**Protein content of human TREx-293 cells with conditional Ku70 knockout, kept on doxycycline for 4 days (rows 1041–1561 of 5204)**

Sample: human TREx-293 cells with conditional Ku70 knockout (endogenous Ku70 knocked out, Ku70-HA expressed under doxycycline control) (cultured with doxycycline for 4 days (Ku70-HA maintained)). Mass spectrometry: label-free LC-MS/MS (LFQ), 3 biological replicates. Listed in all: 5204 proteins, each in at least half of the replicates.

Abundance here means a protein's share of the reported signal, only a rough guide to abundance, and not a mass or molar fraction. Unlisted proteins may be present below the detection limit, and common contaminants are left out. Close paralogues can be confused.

| gene | share (%) | detected in |
| --- | --- | --- |
| HM13 | 0.015 | 3/3 |
| SNRPG/SNRPGP15 | 0.015 | 3/3 |
| IDH3A | 0.015 | 3/3 |
| VBP1 | 0.015 | 3/3 |
| ANP32E | 0.015 | 3/3 |
| EIF4E | 0.015 | 3/3 |
| LIMA1 | 0.015 | 3/3 |
| XPNPEP1 | 0.015 | 3/3 |
| IARS2 | 0.015 | 3/3 |
| GPS1 | 0.015 | 3/3 |
| OGA | 0.015 | 3/3 |
| DLST | 0.015 | 3/3 |
| ERP29 | 0.015 | 3/3 |
| CIRBP | 0.015 | 3/3 |
| FDFT1 | 0.015 | 3/3 |
| ME1 | 0.015 | 3/3 |
| EIF4A2 | 0.015 | 3/3 |
| FANCI | 0.015 | 3/3 |
| ATP5MK | 0.015 | 3/3 |
| PKN2 | 0.015 | 3/3 |
| MAT2B | 0.015 | 3/3 |
| CLINT1 | 0.015 | 3/3 |
| NT5DC1 | 0.015 | 3/3 |
| NAA50 | 0.015 | 3/3 |
| SARS2 | 0.015 | 3/3 |
| DDX47 | 0.015 | 3/3 |
| DNAJB1 | 0.015 | 3/3 |
| TMED9 | 0.014 | 3/3 |
| SNX3 | 0.014 | 3/3 |
| SLK | 0.014 | 3/3 |
| NCKAP1 | 0.014 | 3/3 |
| TCAF1 | 0.014 | 3/3 |
| BLVRA | 0.014 | 3/3 |
| SCFD1 | 0.014 | 3/3 |
| RDX | 0.014 | 3/3 |
| RFC5 | 0.014 | 3/3 |
| VAPA | 0.014 | 3/3 |
| ACBD3 | 0.014 | 3/3 |
| RAB14 | 0.014 | 3/3 |
| PNPT1 | 0.014 | 3/3 |
| HAT1 | 0.014 | 3/3 |
| TSN | 0.014 | 3/3 |
| EXOSC10 | 0.014 | 3/3 |
| EPB41L3 | 0.014 | 3/3 |
| EBNA1BP2 | 0.014 | 3/3 |
| DCXR | 0.014 | 3/3 |
| ZC3HAV1 | 0.014 | 3/3 |
| NDUFA8 | 0.014 | 3/3 |
| NIFK | 0.014 | 3/3 |
| MCMBP | 0.014 | 3/3 |
| ATXN10 | 0.014 | 3/3 |
| IDH2 | 0.014 | 3/3 |
| TMX1 | 0.014 | 3/3 |
| CPSF3 | 0.014 | 3/3 |
| TCOF1 | 0.014 | 3/3 |
| PSMB7 | 0.014 | 3/3 |
| NUDT19 | 0.014 | 3/3 |
| TWF1 | 0.014 | 3/3 |
| MAPK1 | 0.014 | 3/3 |
| PPIL1 | 0.014 | 3/3 |
| ADH5 | 0.014 | 3/3 |
| TXLNG | 0.014 | 3/3 |
| PPP1CC | 0.014 | 3/3 |
| CMPK1 | 0.014 | 3/3 |
| TFG | 0.014 | 3/3 |
| KPNA3 | 0.014 | 3/3 |
| SRRM1 | 0.014 | 3/3 |
| CLPTM1 | 0.014 | 3/3 |
| HLA-A | 0.014 | 3/3 |
| ERO1A | 0.014 | 3/3 |
| SEC22B | 0.014 | 3/3 |
| DPYSL5 | 0.014 | 3/3 |
| NDRG1 | 0.014 | 3/3 |
| PUS7 | 0.014 | 3/3 |
| DHFR | 0.014 | 3/3 |
| SEC63 | 0.014 | 3/3 |
| AKR1A1 | 0.014 | 3/3 |
| SEC31A | 0.014 | 3/3 |
| LUC7L3 | 0.014 | 3/3 |
| TECR | 0.014 | 3/3 |
| MEX3D/MEX3A/MEX3B/… | 0.014 | 2/3 |
| NCAPH | 0.014 | 3/3 |
| BANF1 | 0.014 | 3/3 |
| NUP50 | 0.014 | 3/3 |
| RPRD1B | 0.014 | 3/3 |
| PMPCA | 0.013 | 3/3 |
| NCLN | 0.013 | 3/3 |
| NRDC | 0.013 | 3/3 |
| BPNT1 | 0.013 | 3/3 |
| CYB5B | 0.013 | 3/3 |
| LSM2 | 0.013 | 3/3 |
| THOC2 | 0.013 | 3/3 |
| PABPN1 | 0.013 | 3/3 |
| PRDX5 | 0.013 | 3/3 |
| TTN | 0.013 | 3/3 |
| ENAH | 0.013 | 3/3 |
| UBE2D3 | 0.013 | 3/3 |
| FLOT2 | 0.013 | 3/3 |
| BOP1 | 0.013 | 3/3 |
| CTSD | 0.013 | 3/3 |
| IDH1 | 0.013 | 3/3 |
| NCAPG | 0.013 | 3/3 |
| NCBP1 | 0.013 | 3/3 |
| CDK4 | 0.013 | 3/3 |
| RANBP3 | 0.013 | 3/3 |
| JUP | 0.013 | 3/3 |
| ZYX | 0.013 | 3/3 |
| CRABP2 | 0.013 | 3/3 |
| NEDD8 | 0.013 | 3/3 |
| ALDH1A2 | 0.013 | 3/3 |
| DDAH1 | 0.013 | 3/3 |
| S100A8 | 0.013 | 3/3 |
| SEPTIN9 | 0.013 | 3/3 |
| CKMT1A | 0.013 | 3/3 |
| CLPX | 0.013 | 3/3 |
| STK26 | 0.013 | 3/3 |
| SYMPK | 0.013 | 3/3 |
| TUBGCP2 | 0.013 | 3/3 |
| ACSL3 | 0.013 | 3/3 |
| POLDIP3 | 0.013 | 3/3 |
| TPX2 | 0.013 | 3/3 |
| IMPDH1 | 0.013 | 3/3 |
| POLR1C | 0.013 | 3/3 |
| SEC23A | 0.013 | 3/3 |
| PES1 | 0.013 | 3/3 |
| TIAL1 | 0.013 | 3/3 |
| BRD4 | 0.013 | 3/3 |
| UCHL5 | 0.013 | 3/3 |
| SRSF10 | 0.013 | 3/3 |
| NAP1L4 | 0.013 | 3/3 |
| AP1B1 | 0.013 | 3/3 |
| USP11 | 0.013 | 3/3 |
| ATP5MG | 0.013 | 3/3 |
| SEC23B | 0.013 | 3/3 |
| RPS6KA3 | 0.013 | 3/3 |
| GRSF1 | 0.013 | 3/3 |
| ATP5F1D | 0.013 | 3/3 |
| TPM4 | 0.013 | 3/3 |
| BAZ1B | 0.013 | 3/3 |
| THOC3 | 0.013 | 3/3 |
| PHIP | 0.013 | 3/3 |
| NOLC1 | 0.013 | 3/3 |
| ATP5ME | 0.013 | 3/3 |
| PIN4 | 0.013 | 3/3 |
| CHCHD2/CHCHD2P9 | 0.013 | 3/3 |
| PYGL | 0.013 | 3/3 |
| COPS3 | 0.013 | 3/3 |
| UTRN | 0.013 | 3/3 |
| PGM1 | 0.013 | 3/3 |
| TIMM23/TIMM23B | 0.013 | 3/3 |
| WDR18 | 0.012 | 3/3 |
| SNRPC | 0.012 | 3/3 |
| GFPT1 | 0.012 | 3/3 |
| CIAPIN1 | 0.012 | 3/3 |
| MCTS1 | 0.012 | 3/3 |
| PPIF | 0.012 | 3/3 |
| IRF2BP2 | 0.012 | 3/3 |
| HSPBP1 | 0.012 | 3/3 |
| ARF4 | 0.012 | 3/3 |
| RPL7L1 | 0.012 | 3/3 |
| PDXDC1 | 0.012 | 3/3 |
| PGM3 | 0.012 | 3/3 |
| ZMPSTE24 | 0.012 | 3/3 |
| PAFAH1B3 | 0.012 | 3/3 |
| CEBPZ | 0.012 | 3/3 |
| ARPC1A | 0.012 | 3/3 |
| DDX56 | 0.012 | 3/3 |
| ACADM | 0.012 | 3/3 |
| LYAR | 0.012 | 3/3 |
| MYO6 | 0.012 | 3/3 |
| PGRMC2 | 0.012 | 3/3 |
| SORD | 0.012 | 3/3 |
| MRE11 | 0.012 | 3/3 |
| LTV1 | 0.012 | 3/3 |
| CAT | 0.012 | 3/3 |
| COPS5 | 0.012 | 3/3 |
| CAPZA2 | 0.012 | 3/3 |
| WDR3 | 0.012 | 3/3 |
| TES | 0.012 | 3/3 |
| RPAP3 | 0.012 | 3/3 |
| MLEC | 0.012 | 3/3 |
| PTMA | 0.012 | 3/3 |
| CUL3 | 0.012 | 3/3 |
| NOL11 | 0.012 | 3/3 |
| DDX24 | 0.012 | 3/3 |
| USP39 | 0.012 | 3/3 |
| AP2M1 | 0.012 | 3/3 |
| IK | 0.012 | 3/3 |
| TPM3 | 0.012 | 3/3 |
| PPP1R12A | 0.012 | 3/3 |
| PTPA | 0.012 | 3/3 |
| BMS1 | 0.012 | 3/3 |
| CALD1 | 0.012 | 3/3 |
| COPS8 | 0.012 | 3/3 |
| SPAG9 | 0.012 | 3/3 |
| GPD2 | 0.012 | 3/3 |
| WDR75 | 0.012 | 3/3 |
| H1-10 | 0.012 | 3/3 |
| FXR1 | 0.012 | 3/3 |
| SF3A2 | 0.012 | 3/3 |
| NANS | 0.012 | 3/3 |
| HAGH | 0.012 | 3/3 |
| MYG1 | 0.012 | 3/3 |
| PRPF3 | 0.012 | 3/3 |
| GEMIN4 | 0.012 | 3/3 |
| NOC4L | 0.012 | 3/3 |
| PTRHD1 | 0.012 | 3/3 |
| TXNDC17 | 0.012 | 3/3 |
| UBE2S | 0.012 | 3/3 |
| UTP20 | 0.012 | 3/3 |
| MOGS | 0.012 | 3/3 |
| RIF1 | 0.012 | 3/3 |
| PPP2R5D | 0.012 | 3/3 |
| GPX1 | 0.012 | 3/3 |
| ALDH1B1 | 0.012 | 3/3 |
| MTAP | 0.012 | 3/3 |
| DYNC1I2 | 0.012 | 3/3 |
| CTNND1 | 0.012 | 3/3 |
| CENPV | 0.011 | 3/3 |
| SEPHS1 | 0.011 | 3/3 |
| SCRIB | 0.011 | 3/3 |
| ARMT1 | 0.011 | 3/3 |
| ABCD3 | 0.011 | 3/3 |
| EML4 | 0.011 | 3/3 |
| GRPEL1 | 0.011 | 3/3 |
| IGF2BP2 | 0.011 | 3/3 |
| TBCD | 0.011 | 3/3 |
| COPZ1 | 0.011 | 3/3 |
| TYMS | 0.011 | 3/3 |
| PCBD1 | 0.011 | 3/3 |
| UGP2 | 0.011 | 3/3 |
| UNC45A | 0.011 | 3/3 |
| IPO9 | 0.011 | 3/3 |
| TJP1 | 0.011 | 3/3 |
| MANF | 0.011 | 3/3 |
| VAMP3 | 0.011 | 3/3 |
| SCAF4 | 0.011 | 3/3 |
| SCAMP3 | 0.011 | 3/3 |
| LIG1 | 0.011 | 3/3 |
| IPO11 | 0.011 | 3/3 |
| SART3 | 0.011 | 3/3 |
| DPP3 | 0.011 | 3/3 |
| ATAD1 | 0.011 | 3/3 |
| IGF2R | 0.011 | 3/3 |
| LTN1 | 0.011 | 3/3 |
| YME1L1 | 0.011 | 3/3 |
| RABGGTA | 0.011 | 3/3 |
| RPL39P5/RPL39 | 0.011 | 3/3 |
| PDHA1 | 0.011 | 3/3 |
| ZC3H15 | 0.011 | 3/3 |
| CUL2 | 0.011 | 3/3 |
| BAZ1A | 0.011 | 3/3 |
| EIF1AX/EIF1AY | 0.011 | 3/3 |
| UBE2K | 0.011 | 3/3 |
| TEX10 | 0.011 | 3/3 |
| KIF4A | 0.011 | 3/3 |
| PRPF40A | 0.011 | 3/3 |
| MYO1C | 0.011 | 3/3 |
| COLGALT1 | 0.011 | 3/3 |
| RAVER1 | 0.011 | 3/3 |
| NHERF1 | 0.011 | 3/3 |
| PPIL4 | 0.011 | 3/3 |
| AGL | 0.011 | 3/3 |
| AKR7A2 | 0.011 | 3/3 |
| KDM1A | 0.011 | 3/3 |
| PRKACA | 0.011 | 3/3 |
| CRKL | 0.011 | 3/3 |
| RBM28 | 0.011 | 3/3 |
| GNPDA1 | 0.011 | 3/3 |
| EIF2AK2 | 0.011 | 3/3 |
| BZW2 | 0.011 | 3/3 |
| PSME2 | 0.011 | 3/3 |
| UBA6 | 0.011 | 3/3 |
| DHX16 | 0.011 | 3/3 |
| BLMH | 0.011 | 3/3 |
| VTA1 | 0.011 | 3/3 |
| CAPN1 | 0.011 | 3/3 |
| DPM1 | 0.011 | 3/3 |
| NVL | 0.011 | 3/3 |
| SLC25A1 | 0.011 | 3/3 |
| SEC16A | 0.011 | 3/3 |
| UTP14A | 0.011 | 3/3 |
| TRMT112 | 0.011 | 3/3 |
| UBE2T | 0.011 | 3/3 |
| CLPP | 0.011 | 3/3 |
| LAS1L | 0.011 | 3/3 |
| EIF2B1 | 0.011 | 3/3 |
| EIF2B2 | 0.011 | 3/3 |
| PAK4 | 0.011 | 3/3 |
| TRMT10C | 0.011 | 3/3 |
| G3BP2 | 0.011 | 3/3 |
| NDUFS2 | 0.011 | 3/3 |
| PAIP1 | 0.011 | 3/3 |
| PRKAR1A | 0.011 | 3/3 |
| SKIC8 | 0.011 | 3/3 |
| SART1 | 0.011 | 3/3 |
| CDK2 | 0.011 | 3/3 |
| SRI | 0.011 | 3/3 |
| PMPCB | 0.011 | 3/3 |
| SYAP1 | 0.011 | 3/3 |
| HELLS | 0.011 | 3/3 |
| MARCKS | 0.011 | 3/3 |
| AIP | 0.011 | 3/3 |
| EPB41 | 0.011 | 3/3 |
| RTN3 | 0.011 | 3/3 |
| MCCC2 | 0.011 | 3/3 |
| RRBP1 | 0.011 | 3/3 |
| MRPS22 | 0.011 | 3/3 |
| CARHSP1 | 0.011 | 3/3 |
| UFM1 | 0.011 | 3/3 |
| OPA1 | 0.01 | 3/3 |
| UGGT1 | 0.01 | 3/3 |
| THOP1 | 0.01 | 3/3 |
| DDX20 | 0.01 | 3/3 |
| ERP44 | 0.01 | 3/3 |
| PACSIN2 | 0.01 | 3/3 |
| RRP1 | 0.01 | 3/3 |
| RRS1 | 0.01 | 3/3 |
| SACM1L | 0.01 | 3/3 |
| GRB2 | 0.01 | 3/3 |
| AQR | 0.01 | 3/3 |
| SCP2 | 0.01 | 3/3 |
| SNX1 | 0.01 | 3/3 |
| RBM17 | 0.01 | 3/3 |
| DHX29 | 0.01 | 3/3 |
| TM9SF2 | 0.01 | 3/3 |
| ANKRD17 | 0.01 | 3/3 |
| DCTPP1 | 0.01 | 3/3 |
| POLDIP2 | 0.01 | 3/3 |
| WBP11 | 0.01 | 3/3 |
| TMEM33 | 0.01 | 3/3 |
| FHL1 | 0.01 | 3/3 |
| GTF2F2 | 0.01 | 3/3 |
| AP3M1 | 0.01 | 3/3 |
| STX7 | 0.01 | 3/3 |
| DBN1 | 0.01 | 3/3 |
| MYEF2 | 0.01 | 3/3 |
| SSR1 | 0.01 | 3/3 |
| CPD | 0.01 | 3/3 |
| ARL1 | 0.01 | 3/3 |
| CPOX | 0.01 | 3/3 |
| CAPNS1 | 0.01 | 3/3 |
| APEH | 0.01 | 3/3 |
| DDX50 | 0.01 | 3/3 |
| GIGYF2 | 0.01 | 3/3 |
| NUP43 | 0.01 | 3/3 |
| FBLL1 | 0.01 | 3/3 |
| MRPL37 | 0.01 | 3/3 |
| GOLGB1 | 0.01 | 3/3 |
| CROCC | 0.01 | 3/3 |
| VPS4B | 0.01 | 3/3 |
| NUP160 | 0.01 | 3/3 |
| M6PR | 0.01 | 3/3 |
| HP1BP3 | 0.01 | 3/3 |
| UAP1 | 0.01 | 3/3 |
| TUBA1C | 0.01 | 3/3 |
| TOMM34 | 0.01 | 3/3 |
| GGH | 0.01 | 3/3 |
| CSNK1A1 | 0.01 | 3/3 |
| TUBA1A/TUBA3D/TUBA3C/… | 0.01 | 3/3 |
| SLC12A2 | 0.01 | 3/3 |
| DDX39A | 0.01 | 3/3 |
| CISD2 | 0.01 | 3/3 |
| USP24 | 0.01 | 3/3 |
| TM9SF3 | 0.0099 | 3/3 |
| CLIC4 | 0.0099 | 3/3 |
| PRPF31 | 0.0099 | 3/3 |
| NXF1 | 0.0099 | 3/3 |
| AK4 | 0.0099 | 3/3 |
| SHTN1 | 0.0099 | 3/3 |
| TBC1D15 | 0.0099 | 3/3 |
| GLG1 | 0.0099 | 3/3 |
| EIF3J | 0.0099 | 3/3 |
| GET3 | 0.0099 | 3/3 |
| HSPA14 | 0.0099 | 3/3 |
| NUP54 | 0.0099 | 3/3 |
| DBNL | 0.0099 | 3/3 |
| NLE1 | 0.0099 | 3/3 |
| RNF40 | 0.0098 | 3/3 |
| GPKOW | 0.0098 | 3/3 |
| COASY | 0.0098 | 3/3 |
| WNK1 | 0.0098 | 3/3 |
| MYO1B | 0.0097 | 3/3 |
| MTCH2 | 0.0097 | 3/3 |
| EXOC4 | 0.0097 | 3/3 |
| CBFB | 0.0097 | 3/3 |
| NSDHL | 0.0097 | 3/3 |
| YKT6 | 0.0097 | 3/3 |
| NPLOC4 | 0.0097 | 3/3 |
| UBE2L3 | 0.0096 | 3/3 |
| ISOC1 | 0.0096 | 3/3 |
| LGALS3BP | 0.0096 | 3/3 |
| CYC1 | 0.0096 | 3/3 |
| BIRC6 | 0.0096 | 3/3 |
| BRD2 | 0.0095 | 3/3 |
| PRPF4 | 0.0095 | 3/3 |
| OGDH | 0.0095 | 3/3 |
| ZW10 | 0.0095 | 3/3 |
| DNTTIP2 | 0.0094 | 3/3 |
| TELO2 | 0.0094 | 3/3 |
| LAMTOR1 | 0.0094 | 3/3 |
| SAMM50 | 0.0094 | 3/3 |
| GSS | 0.0094 | 3/3 |
| IRGQ | 0.0094 | 3/3 |
| RAB1B/RAB1C | 0.0093 | 3/3 |
| HADH | 0.0093 | 3/3 |
| GGCT | 0.0093 | 3/3 |
| ARPC3 | 0.0093 | 3/3 |
| PQBP1 | 0.0093 | 3/3 |
| WDR43 | 0.0092 | 3/3 |
| AAAS | 0.0092 | 3/3 |
| RDH11 | 0.0092 | 3/3 |
| CCDC6 | 0.0092 | 3/3 |
| ZNF598 | 0.0092 | 3/3 |
| PAF1 | 0.0092 | 3/3 |
| ACADVL | 0.0092 | 3/3 |
| PTCD3 | 0.0092 | 3/3 |
| CYRIB | 0.0092 | 3/3 |
| DNAJC3 | 0.0092 | 3/3 |
| SH3GLB1 | 0.0092 | 3/3 |
| TMOD3 | 0.0092 | 3/3 |
| SMARCC1 | 0.0092 | 3/3 |
| RAB8A | 0.0091 | 3/3 |
| UFL1 | 0.0091 | 3/3 |
| STAG2 | 0.0091 | 3/3 |
| TCEA1 | 0.0091 | 3/3 |
| CRK | 0.0091 | 3/3 |
| PM20D2 | 0.009 | 3/3 |
| TRIP12 | 0.009 | 3/3 |
| YLPM1 | 0.009 | 3/3 |
| LSM14A | 0.009 | 3/3 |
| HK2 | 0.009 | 3/3 |
| PKP2 | 0.009 | 3/3 |
| NAPA | 0.009 | 3/3 |
| SCAMP2 | 0.009 | 3/3 |
| FAF2 | 0.009 | 3/3 |
| RAD23A | 0.009 | 3/3 |
| PUM1 | 0.009 | 3/3 |
| RFC4 | 0.0089 | 3/3 |
| PLD3 | 0.0089 | 3/3 |
| TSNAX | 0.0089 | 3/3 |
| SNAP23 | 0.0089 | 3/3 |
| ANXA7 | 0.0089 | 3/3 |
| RBM10 | 0.0089 | 3/3 |
| CHCHD3 | 0.0089 | 3/3 |
| NAE1 | 0.0089 | 3/3 |
| USO1 | 0.0089 | 3/3 |
| AIMP2 | 0.0088 | 3/3 |
| COX7A2 | 0.0088 | 3/3 |
| NDUFB10 | 0.0088 | 3/3 |
| HINT2 | 0.0088 | 3/3 |
| TAF15 | 0.0088 | 3/3 |
| ATP6V1C1 | 0.0088 | 3/3 |
| PDCD2L | 0.0088 | 3/3 |
| NUP85 | 0.0088 | 3/3 |
| PLOD1 | 0.0087 | 3/3 |
| MPI | 0.0087 | 3/3 |
| PDS5B | 0.0087 | 3/3 |
| OGFOD1 | 0.0087 | 3/3 |
| MMS19 | 0.0087 | 3/3 |
| POLG | 0.0087 | 3/3 |
| NUP188 | 0.0087 | 3/3 |
| COQ8A | 0.0087 | 3/3 |
| PSMD10 | 0.0087 | 3/3 |
| CCDC86 | 0.0087 | 3/3 |
| ADD1 | 0.0087 | 3/3 |
| CTR9 | 0.0087 | 3/3 |
| COG4 | 0.0087 | 3/3 |
| MAP1S | 0.0087 | 3/3 |
| CBR3 | 0.0087 | 3/3 |
| SMS | 0.0086 | 3/3 |
| GATAD2B | 0.0086 | 3/3 |
| UROD | 0.0086 | 3/3 |
| ZC3H11A | 0.0086 | 3/3 |
| QKI | 0.0086 | 3/3 |
| SLC2A1 | 0.0086 | 3/3 |
| FLOT1 | 0.0086 | 3/3 |
| EIF4G3 | 0.0086 | 3/3 |
| UFD1 | 0.0086 | 3/3 |
| HDHD5 | 0.0086 | 3/3 |
| ARPC5 | 0.0085 | 3/3 |
| RBM26 | 0.0085 | 3/3 |
| SF3B6 | 0.0085 | 3/3 |
| ADK | 0.0085 | 3/3 |
| SDHB | 0.0085 | 3/3 |
| PTRH2 | 0.0085 | 3/3 |
| RER1 | 0.0085 | 3/3 |
| PYCR2 | 0.0085 | 3/3 |
| UTP15 | 0.0085 | 3/3 |
| GLS | 0.0085 | 3/3 |
| RPP30 | 0.0085 | 3/3 |
| LARP4B | 0.0085 | 3/3 |
| SMNDC1 | 0.0085 | 3/3 |
| OSBPL8 | 0.0085 | 3/3 |
| LRRC40 | 0.0084 | 3/3 |
| PAWR | 0.0084 | 3/3 |
| MRPS31 | 0.0084 | 3/3 |
| TOMM5 | 0.0084 | 3/3 |
| SAMHD1 | 0.0084 | 3/3 |
| AAR2 | 0.0084 | 3/3 |
| UQCRB | 0.0084 | 3/3 |
| AFG3L2 | 0.0084 | 3/3 |
| GSTM3 | 0.0084 | 3/3 |
| ERO1B | 0.0084 | 3/3 |
| UCK2 | 0.0084 | 3/3 |
| AHCYL1 | 0.0084 | 3/3 |
| NOL9 | 0.0084 | 3/3 |
| MYO1D | 0.0084 | 3/3 |
| NHLRC2 | 0.0084 | 3/3 |
| OCIAD1 | 0.0084 | 3/3 |
| PUM3 | 0.0083 | 3/3 |
| RAB21 | 0.0083 | 3/3 |
| CSRP2 | 0.0083 | 3/3 |
| NMD3 | 0.0083 | 3/3 |
| KIF2A | 0.0083 | 3/3 |
| SDCBP | 0.0083 | 3/3 |
| TNPO3 | 0.0083 | 3/3 |
| HMGA1 | 0.0083 | 3/3 |
| EMG1 | 0.0083 | 3/3 |
| PNPO | 0.0083 | 3/3 |
| DNPH1 | 0.0083 | 3/3 |